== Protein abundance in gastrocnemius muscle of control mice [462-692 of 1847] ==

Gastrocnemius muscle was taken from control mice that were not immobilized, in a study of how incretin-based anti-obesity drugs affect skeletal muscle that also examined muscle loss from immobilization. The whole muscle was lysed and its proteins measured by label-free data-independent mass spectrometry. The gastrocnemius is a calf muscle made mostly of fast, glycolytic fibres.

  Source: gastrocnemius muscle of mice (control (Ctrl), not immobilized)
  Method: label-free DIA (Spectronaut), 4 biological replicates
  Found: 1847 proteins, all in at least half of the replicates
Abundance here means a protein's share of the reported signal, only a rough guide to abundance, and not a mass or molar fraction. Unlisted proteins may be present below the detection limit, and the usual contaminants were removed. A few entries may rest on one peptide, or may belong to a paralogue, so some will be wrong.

gene	accession	name	abundance (ppm)	found in
Akr7a2	Q8CG76	Aflatoxin B1 aldehyde reductase member 2	73	4/4
Vcl	Q64727	Vinculin	73	4/4
Paics	Q9DCL9	Bifunctional phosphoribosylaminoimidazole carboxylase/phosphoribosylaminoimidazole succinocarboxamide synthetase	72	4/4
Padi2	Q08642	Protein-arginine deiminase type-2	72	4/4
Mgst3	Q9CPU4	Glutathione S-transferase 3, mitochondrial	72	4/4
Speg	Q62407	Striated muscle-specific serine/threonine-protein kinase	72	4/4
Ndufs4	Q9CXZ1	NADH dehydrogenase [ubiquinone] iron-sulfur protein 4, mitochondrial	72	4/4
Ldhb	P16125	L-lactate dehydrogenase B chain	72	4/4
Ppp1cc	P63087	Serine/threonine-protein phosphatase PP1-gamma catalytic subunit	72	4/4
Pbxip1	Q3TVI8	Pre-B-cell leukemia transcription factor-interacting protein 1	72	4/4
Ybx3	Q9JKB3	Y-box-binding protein 3	71	4/4
Myo18a	Q9JMH9	Unconventional myosin-XVIIIa	71	4/4
Jsrp1	Q3MI48	Junctional sarcoplasmic reticulum protein 1	71	4/4
Ttr	P07309	Transthyretin	71	4/4
Col6a6	Q8C6K9	Collagen alpha-6(VI) chain	71	4/4
Lamb2	Q61292	Laminin subunit beta-2	71	4/4
Gpx4	O70325	Phospholipid hydroperoxide glutathione peroxidase GPX4	70	4/4
Mthfd1	Q922D8	C-1-tetrahydrofolate synthase, cytoplasmic	70	4/4
Psmb2	Q9R1P3	Proteasome subunit beta type-2	70	4/4
Ppa1	Q9D819	Inorganic pyrophosphatase	70	4/4
Rida	P52760	2-iminobutanoate/2-iminopropanoate deaminase	70	4/4
Psma2	P49722	Proteasome subunit alpha type-2	70	4/4
Rpl12	P35979	Large ribosomal subunit protein uL11	69	4/4
Psmd13	Q9WVJ2	26S proteasome non-ATPase regulatory subunit 13	69	4/4
Aifm1	Q9Z0X1	Apoptosis-inducing factor 1, mitochondrial	69	4/4
Rars1	Q9D0I9	Arginine--tRNA ligase, cytoplasmic	69	4/4
Idh2	P54071	Isocitrate dehydrogenase [NADP], mitochondrial	68	4/4
Rps16	P14131	Small ribosomal subunit protein uS9	68	4/4
Plin1	Q8CGN5	Perilipin-1	68	4/4
Hnrnpdl	Q9Z130	Heterogeneous nuclear ribonucleoprotein D-like	68	4/4
Rpl13a	P19253	Large ribosomal subunit protein uL13	68	4/4
Rab7a	P51150	Ras-related protein Rab-7a	68	4/4
Glud1	P26443	Glutamate dehydrogenase 1, mitochondrial	67	4/4
Coq8a	Q60936	Atypical kinase COQ8A, mitochondrial	67	4/4
Ca2	P00920	Carbonic anhydrase 2	67	4/4
Vamp3	P63024	Vesicle-associated membrane protein 3	67	4/4
Prps1	Q9D7G0	Ribose-phosphate pyrophosphokinase 1	66	4/4
Cox5a	P12787	Cytochrome c oxidase subunit 5A, mitochondrial	66	4/4
Map2k1	P31938	Dual specificity mitogen-activated protein kinase kinase 1	66	4/4
Eif4a2	P10630	Eukaryotic initiation factor 4A-II	66	4/4
Hspa4	Q61316	Heat shock 70 kDa protein 4	66	4/4
Rps28	P62858	Small ribosomal subunit protein eS28	66	4/4
Rpl5	P47962	Large ribosomal subunit protein uL18	65	4/4
Dhdh	Q9DBB8	Trans-1,2-dihydrobenzene-1,2-diol dehydrogenase	65	4/4
Ywhab	Q9CQV8	14-3-3 protein beta/alpha	65	4/4
Entpd2	O55026	Ectonucleoside triphosphate diphosphohydrolase 2	65	2/4
Lamb1	P02469	Laminin subunit beta-1	65	4/4
Pccb	Q99MN9	Propionyl-CoA carboxylase beta chain, mitochondrial	65	4/4
Rab2a	P53994	Ras-related protein Rab-2A	65	4/4
Ndufs6	P52503	NADH dehydrogenase [ubiquinone] iron-sulfur protein 6, mitochondrial	65	4/4
Ndufa7	Q9Z1P6	NADH dehydrogenase [ubiquinone] 1 alpha subcomplex subunit 7	64	4/4
Tubb2a	Q7TMM9	Tubulin beta-2A chain	64	4/4
Nsfl1c	Q9CZ44	NSFL1 cofactor p47	64	4/4
Mapk3	Q63844	Mitogen-activated protein kinase 3	64	4/4
Psma7	Q9Z2U0	Proteasome subunit alpha type-7	64	4/4
Cct8	P42932	T-complex protein 1 subunit theta	64	4/4
Col4a1	P02463	Collagen alpha-1(IV) chain	63	4/4
Atic	Q9CWJ9	Bifunctional purine biosynthesis protein ATIC	63	4/4
Rps19	Q9CZX8	Small ribosomal subunit protein eS19	63	4/4
Mlycd	Q99J39	Malonyl-CoA decarboxylase, mitochondrial	63	3/4
Calr	P14211	Calreticulin	63	4/4
Npepps	Q11011	Puromycin-sensitive aminopeptidase	62	4/4
Apeh	Q8R146	Acylamino-acid-releasing enzyme	62	4/4
Cbr4	Q91VT4	3-oxoacyl-[acyl-carrier-protein] reductase	62	4/4
Vapa	Q9WV55	Vesicle-associated membrane protein-associated protein A	62	4/4
Oxsr1	Q6P9R2	Serine/threonine-protein kinase OSR1	62	4/4
Pgls	Q9CQ60	6-phosphogluconolactonase	62	4/4
Cyb5a	P56395	Cytochrome b5	61	3/4
Ube2l3	P68037	Ubiquitin-conjugating enzyme E2 L3	61	4/4
Fgb	Q8K0E8	Fibrinogen beta chain	61	4/4
Hspb2	Q99PR8	Heat shock protein beta-2	61	4/4
Sypl1	O09117	Synaptophysin-like protein 1	61	4/4
Pcbp1	P60335	Poly(rC)-binding protein 1	61	4/4
Rpl26	P61255	Large ribosomal subunit protein uL24	61	4/4
Hp	Q61646	Haptoglobin	60	4/4
Rps6	P62754	Small ribosomal subunit protein eS6	60	4/4
Ube2d1	P61080	Ubiquitin-conjugating enzyme E2 D1	60	3/4
Pcbp2	Q61990	Poly(rC)-binding protein 2	60	4/4
Pgam1	Q9DBJ1	Phosphoglycerate mutase 1	59	4/4
Unc45b	Q8CGY6	Protein unc-45 homolog B	59	4/4
Mospd1	Q8VEL0	Motile sperm domain-containing protein 1	59	4/4
Myl12b	Q3THE2	Myosin regulatory light chain 12B	59	4/4
Bcat2	O35855	Branched-chain-amino-acid aminotransferase, mitochondrial	59	4/4
Cd81	P35762	CD81 antigen	59	4/4
Cfd	P03953	Complement factor D	59	4/4
Mapk12	O08911	Mitogen-activated protein kinase 12	59	4/4
Nebl	Q0II04	Nebulette	59	4/4
Dpysl2	O08553	Dihydropyrimidinase-related protein 2	59	4/4
Rps3a	P97351	Small ribosomal subunit protein eS1	59	4/4
Mug1	P28665	Murinoglobulin-1	59	4/4
Flna	Q8BTM8	Filamin-A	59	4/4
Anxa5	P48036	Annexin A5	58	4/4
Aldh1a7	O35945	Aldehyde dehydrogenase, cytosolic 1	58	4/4
Mgll	O35678	Monoglyceride lipase	58	4/4
Mtfp1	Q9CRB8	Mitochondrial fission process protein 1	58	4/4
Cand2	Q6ZQ73	Cullin-associated NEDD8-dissociated protein 2	58	4/4
Adam22	Q9R1V6	Disintegrin and metalloproteinase domain-containing protein 22	58	4/4
Tnnc2	P20801	Troponin C, skeletal muscle	58	4/4
Cndp2	Q9D1A2	Cytosolic non-specific dipeptidase	57	4/4
Hnrnpk	P61979	Heterogeneous nuclear ribonucleoprotein K	57	4/4
Oat	P29758	Ornithine aminotransferase, mitochondrial	57	4/4
Aldh4a1	Q8CHT0	Delta-1-pyrroline-5-carboxylate dehydrogenase, mitochondrial	57	4/4
Mtnd1	P03888	NADH-ubiquinone oxidoreductase chain 1	57	4/4
Pfn1	P62962	Profilin-1	56	4/4
Erap1	Q9EQH2	Endoplasmic reticulum aminopeptidase 1	56	3/4
Sgca	P82350	Alpha-sarcoglycan	56	4/4
Rmdn1	Q9DCV4	Regulator of microtubule dynamics protein 1	56	4/4
Q8VE95	Q8VE95	UPF0598 protein C8orf82 homolog	56	4/4
Mtatp8	P03930	ATP synthase F(0) complex subunit 8	56	4/4
Stip1	Q60864	Stress-induced-phosphoprotein 1	55	4/4
Glrx	Q9QUH0	Glutaredoxin-1	55	4/4
Pepd	Q11136	Xaa-Pro dipeptidase	55	4/4
Cox5b	P19536	Cytochrome c oxidase subunit 5B, mitochondrial	55	4/4
Rap1a/Rap1b	P62835	Ras-related protein Rap-1A	55	4/4
Tubb5	P99024	Tubulin beta-5 chain	55	4/4
Tigar	Q8BZA9	Fructose-2,6-bisphosphatase TIGAR	55	4/4
Dars1	Q922B2	Aspartate--tRNA ligase, cytoplasmic	55	4/4
Col15a1	O35206	Collagen alpha-1(XV) chain	54	4/4
Gnb2	P62880	Guanine nucleotide-binding protein G(I)/G(S)/G(T) subunit beta-2	54	4/4
Synpo	Q8CC35	Synaptopodin	54	4/4
Asrgl1	Q8C0M9	Isoaspartyl peptidase/L-asparaginase	54	4/4
Sec22b	O08547	Vesicle-trafficking protein SEC22b	54	3/4
Pcmt1	P23506	Protein-L-isoaspartate(D-aspartate) O-methyltransferase	54	4/4
Acadsb	Q9DBL1	Short/branched chain specific acyl-CoA dehydrogenase, mitochondrial	54	4/4
Rps24	P62849	Small ribosomal subunit protein eS24	54	4/4
Ethe1	Q9DCM0	Persulfide dioxygenase ETHE1, mitochondrial	54	4/4
Rnh1	Q91VI7	Ribonuclease inhibitor	54	4/4
Psmc2	P46471	26S proteasome regulatory subunit 7	53	4/4
Rps26	P62855	Small ribosomal subunit protein eS26	53	4/4
Slc25a31	Q3V132	ADP/ATP translocase 4	53	4/4
Sncg	Q9Z0F7	Gamma-synuclein	53	3/4
Rpl8	P62918	Large ribosomal subunit protein uL2	53	4/4
Carnmt1	Q80UY1	Carnosine N-methyltransferase	53	4/4
Sirt2	Q8VDQ8	NAD-dependent protein deacetylase sirtuin-2	53	4/4
Ube2m	P61082	NEDD8-conjugating enzyme Ubc12	53	4/4
Rpl24	Q8BP67	Large ribosomal subunit protein eL24	53	4/4
Stx12	Q9ER00	Syntaxin-12	53	2/4
Hibadh	Q99L13	3-hydroxyisobutyrate dehydrogenase, mitochondrial	53	4/4
Vwa8	Q8CC88	von Willebrand factor A domain-containing protein 8	53	4/4
Slc27a1	Q60714	Long-chain fatty acid transport protein 1	53	4/4
Rhoc	Q62159	Rho-related GTP-binding protein RhoC	52	4/4
Pter	Q60866	N-acetyltaurine hydrolase	52	4/4
Mpi	Q924M7	Mannose-6-phosphate isomerase	52	4/4
Dync1h1	Q9JHU4	Cytoplasmic dynein 1 heavy chain 1	52	4/4
Mcts1	Q9DB27	Malignant T-cell-amplified sequence 1	52	4/4
Akr1e2	Q9DCT1	1,5-anhydro-D-fructose reductase	52	4/4
H1-0	P10922	Histone H1.0	52	4/4
Psmb6	Q60692	Proteasome subunit beta type-6	52	4/4
Rps7	P62082	Small ribosomal subunit protein eS7	51	4/4
Prep	Q9QUR6	Prolyl endopeptidase	51	4/4
Hibch	Q8QZS1	3-hydroxyisobutyryl-CoA hydrolase, mitochondrial	51	4/4
Hmgcl	P38060	Hydroxymethylglutaryl-CoA lyase, mitochondrial	51	4/4
Actg1	P63260	Actin, cytoplasmic 2	51	4/4
Smtnl2	Q8CI12	Smoothelin-like protein 2	51	4/4
Usp14	Q9JMA1	Ubiquitin carboxyl-terminal hydrolase 14	50	4/4
Lmnb1	P14733	Lamin-B1	50	4/4
Fitm2	P59266	Acyl-coenzyme A diphosphatase FITM2	50	4/4
Mcpt4	P21812	Mast cell protease 4	50	4/4
Eef1b	O70251	Elongation factor 1-beta	50	4/4
Auh	Q9JLZ3	Methylglutaconyl-CoA hydratase, mitochondrial	50	4/4
Dpt	Q9QZZ6	Dermatopontin	50	4/4
Myh11	O08638	Myosin-11	50	4/4
Ppp3ca	P63328	Protein phosphatase 3 catalytic subunit alpha	50	4/4
Rpl18a	P62717	Large ribosomal subunit protein eL20	50	4/4
Tmem11	Q8BK08	Transmembrane protein 11, mitochondrial	49	4/4
Scrn3	Q3TMH2	Secernin-3	49	4/4
Atp1b1	P14094	Sodium/potassium-transporting ATPase subunit beta-1	49	4/4
Rack1	P68040	Small ribosomal subunit protein RACK1	49	4/4
Gars1	Q9CZD3	Glycine--tRNA ligase	49	4/4
Anp32b	Q9EST5	Acidic leucine-rich nuclear phosphoprotein 32 family member B	49	4/4
Nedd8	P29595	Ubiquitin-like protein NEDD8	49	4/4
Rab10	P61027	Ras-related protein Rab-10	49	4/4
H2ac20/Hist2h2aa1	Q64523	Histone H2A type 2-C	49	4/4
Cap2	Q9CYT6	Adenylyl cyclase-associated protein 2	48	4/4
Uqcr11	Q9CPX8	Cytochrome b-c1 complex subunit 10	48	3/4
Rpl13	P47963	Large ribosomal subunit protein eL13	48	4/4
Cav1	P49817	Caveolin-1	47	4/4
Gart	Q64737	Trifunctional purine biosynthetic protein adenosine-3	47	4/4
Tubb4a	Q9D6F9	Tubulin beta-4A chain	47	4/4
Cct4	P80315	T-complex protein 1 subunit delta	47	4/4
Rras	P10833	Ras-related protein R-Ras	47	4/4
Rps10	P63325	Small ribosomal subunit protein eS10	47	4/4
Bpgm	P15327	Bisphosphoglycerate mutase	46	4/4
Camk2b	P28652	Calcium/calmodulin-dependent protein kinase type II subunit beta	46	4/4
Psma3	O70435	Proteasome subunit alpha type-3	46	4/4
Glrx3	Q9CQM9	Glutaredoxin-3	46	4/4
Lmod3	E9QA62	Leiomodin-3	46	3/4
Tnnt1	O88346	Troponin T, slow skeletal muscle	45	4/4
Cse1l	Q9ERK4	Exportin-2	45	4/4
Pdia3	P27773	Protein disulfide-isomerase A3	45	4/4
Sspn	Q62147	Sarcospan	45	4/4
H2ac21	Q64522	Histone H2A type 2-B	45	4/4
Afm	O89020	Afamin	45	4/4
Lap3	Q9CPY7	Cytosol aminopeptidase	45	4/4
Galnt13	Q8CF93	Polypeptide N-acetylgalactosaminyltransferase 13	45	2/4
N4bp1	Q6A037	NEDD4-binding protein 1	45	3/4
Ube2k	P61087	Ubiquitin-conjugating enzyme E2 K	44	4/4
Map4	P27546	Microtubule-associated protein 4	44	4/4
Rps5	P97461	Small ribosomal subunit protein uS7	44	4/4
Psmc1	P62192	26S proteasome regulatory subunit 4	44	4/4
Get3	O54984	ATPase GET3	44	4/4
Sugp1	Q8CH02	SURP and G-patch domain-containing protein 1	44	4/4
Gnb1	P62874	Guanine nucleotide-binding protein G(I)/G(S)/G(T) subunit beta-1	44	4/4
Micos13	Q8R404	MICOS complex subunit MIC13	44	4/4
Clybl	Q8R4N0	Citramalyl-CoA lyase, mitochondrial	43	4/4
Mtap	Q9CQ65	S-methyl-5'-thioadenosine phosphorylase	43	4/4
Trap1	Q9CQN1	Heat shock protein 75 kDa, mitochondrial	43	4/4
Txnl1	Q8CDN6	Thioredoxin-like protein 1	43	4/4
Tuba8	Q9JJZ2	Tubulin alpha-8 chain	43	4/4
Gsn	P13020	Gelsolin	43	4/4
C3	P01027	Complement C3	43	4/4
Dysf	Q9ESD7	Dysferlin	43	4/4
Dnm1l	Q8K1M6	Dynamin-1-like protein	43	4/4
Rpl31	P62900	Large ribosomal subunit protein eL31	43	4/4
Fth1	P09528	Ferritin heavy chain	43	4/4
Impa1	O55023	Inositol monophosphatase 1	43	4/4
Kng1	O08677	Kininogen-1	42	4/4
Ndufs5	Q99LY9	NADH dehydrogenase [ubiquinone] iron-sulfur protein 5	42	4/4
Eci2	Q9WUR2	Enoyl-CoA delta isomerase 2	42	4/4
Cdc42	P60766	Cell division control protein 42 homolog	42	4/4
Prkar1a	Q9DBC7	cAMP-dependent protein kinase type I-alpha regulatory subunit	42	4/4
Acad8	Q9D7B6	Isobutyryl-CoA dehydrogenase, mitochondrial	42	4/4
Lrpprc	Q6PB66	Leucine-rich PPR motif-containing protein, mitochondrial	42	4/4
Macroh2a1	Q9QZQ8	Core histone macro-H2A.1	42	4/4
Rpl11	Q9CXW4	Large ribosomal subunit protein uL5	42	4/4
Rpl17	Q9CPR4	Large ribosomal subunit protein uL22	42	4/4
Ndufb8	Q9D6J5	NADH dehydrogenase [ubiquinone] 1 beta subcomplex subunit 8, mitochondrial	42	4/4
Fxyd1	Q9Z239	Phospholemman	42	4/4
Mif	P34884	Macrophage migration inhibitory factor	42	4/4
Smad9	Q9JIW5	Mothers against decapentaplegic homolog 9	42	4/4
Cops6	O88545	COP9 signalosome complex subunit 6	42	4/4